# Phosphoglycerate kinase (pgk) in Staphylococcus aureus [Q2G031]

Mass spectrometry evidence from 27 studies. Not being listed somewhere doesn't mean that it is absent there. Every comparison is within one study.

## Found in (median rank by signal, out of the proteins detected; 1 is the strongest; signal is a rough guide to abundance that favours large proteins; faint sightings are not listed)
cultured cells: no. 53 of 1300 (22 studies, middle half 26 to 73)

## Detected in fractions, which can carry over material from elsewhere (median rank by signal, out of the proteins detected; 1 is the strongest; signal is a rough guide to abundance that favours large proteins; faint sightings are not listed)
cultured cells, insoluble fraction: no. 42 of 600 (1 study)
cultured cells, cytoplasm: no. 59 of 730 (1 study)
cultured cells, culture medium: no. 88 of 590 (3 studies, 87 to 92)
cultured cells, cell surface: no. 110 of 510 (1 study)

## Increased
ciprofloxacin-resistant Staphylococcus aureus (strain NCTC 8325 background); A549 cell infection environment vs TSB medium: 2.6-fold (n=3)
ciprofloxacin-sensitive Staphylococcus aureus (strain NCTC 8325 background); A549 cell infection environment vs TSB medium: 3-fold (n=3)

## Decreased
S. aureus Newman cultured in TSB; crizotinib (0.5x MIC, 1 h) vs untreated: 2.1-fold (n=3)
S. aureus Newman cultured in TSB; crizotinib (0.5x MIC, 2 h) vs untreated: 2.6-fold (n=3)
Staphylococcus aureus JE2 (MRSA) cultures grown on agar; growth in milk vs growth on BHI: 3-fold (n=5)
Staphylococcus aureus JE2 (MRSA) cultures grown on agar; growth in milk vs growth on bovine serum: 2.2-fold (n=5)

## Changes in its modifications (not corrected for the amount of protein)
S67 phosphorylation (Q2G031): Staphylococcus aureus cultures exposed to acidic DMEM; stp deletion vs wild type: quantified only in wild type (n=4)
S7 phosphorylation (Q2G031): Staphylococcus aureus NCTC 8325 cells; acidic pH 5.5 vs pH 7.4, wild type: 2.3-fold lower (n=4)